**Small polar metabolites in the intestine of adult zebrafish raised in autoclaved water**

Zebrafish raised conventionally were kept in autoclaved facility water as controls for an antimicrobial treatment that depletes the gut microbiota. Their whole intestines were ground frozen, extracted with cold methanol, acetonitrile and water, and analysed by HILIC LC-MS in negative ion mode. The gut converts dietary glucose to sorbitol, which resident bacteria can break down.

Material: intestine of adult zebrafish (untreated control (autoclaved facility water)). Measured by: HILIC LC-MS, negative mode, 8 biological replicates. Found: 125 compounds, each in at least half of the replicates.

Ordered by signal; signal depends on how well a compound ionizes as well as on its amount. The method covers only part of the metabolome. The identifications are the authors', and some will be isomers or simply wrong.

Taurine; Malic acid; Glutamic acid; Citric acid; Lactic acid; Alanine; Glutathione; Aspartic acid; Leucine; Phenylalanine; Phosphoethanolamine; Isoleucine; Ascorbic acid; Valine; UDP-N-acetylhexosamine; Glycerol 3-phosphate; Fumaric acid; beta-Glycerophosphoric acid; Succinic acid; Methylmalonic acid; Citramalic acid; 2-Hydroxyglutaric acid; Pyroglutamic acid; 2-Hydroxybutyric acid; Nicotinamide; Oxalic acid; 2-Oxoglutaric acid; N-Acetylneuraminic acid; Serine.
Tyrosine; Uracil; Pantothenic acid; Threonine; Allothreonine; Proline; 2-Phosphoglyceric acid; 3-Phosphoglyceric acid; Methionine; Uric acid; Hexose phosphate; Asparagine; ADP; Isocitric acid; UDP-glucuronic acid; UMP; Aminoisobutyric acid; IMP; GABA; Xanthine; Galactose 1-phosphate; Tryptophan; Mannose 6-phosphate; Benzoic acid; 3-Hydroxybenzaldehyde; 4-Hydroxybenzaldehyde; Homovanillic acid or Hydroxyphenyllactic acid; Gluconic acid; Maleic acid.
Histidine; GMP; 3-Sulfinoalanine; Glycerol; Uridine; Arginine; Maltose; Phosphoenolpyruvic acid; 3-Dehydroshikimic acid; Glucose; Triose phosphate; Sucrose; Ribose 5-phosphate; N-Acetylmethionine; myo-Inositol; Itaconic acid; Quinolinic acid; Fructose; Glycine; Raffinose; Sorbitol; Galactitol; ADP-ribose; Cellobiose; Melibiose; CMP; N-Formylglycine; N-Acetylasparagine; N-Acetylglutamic acid.
Tartaric acid; N-Methylglutamic acid; Arabinose; Anserine; Cysteic acid; Methylglyoxal; Acrylic acid; Thymine; Lysine; Xylitol; Arabitol; S-Adenosylhomocysteine; trans-Aconitic acid; CDP-Ethanolamine; 3-(2-Hydroxyphenyl)propanoic acid; Mevalonic acid; 2-Methoxyethanol; Hypotaurine; Dihydrouracil; Ornithine; 2-Methylpropanal; 3,4-Dihydroxybenzoic acid; Erythritol; Gluconolactone; Threitol; Azelaic acid; Glucaric acid; Stachyose; 3-Hydroxybenzoic acid.
Xylose; Lumichrome; N-Acetylleucine; 3-Methoxy-4-hydroxyphenylglycol; N-Acetylphenylalanine; N6-Isopentenyladenine; AMP; 2-Hydroxy-4-(methylthio)butyric acid; Psicose.

Taurine ranks first, with malate, glutamate, citrate and lactate next. Dietary sugars such as maltose and sucrose are also detected, probably from food in the gut.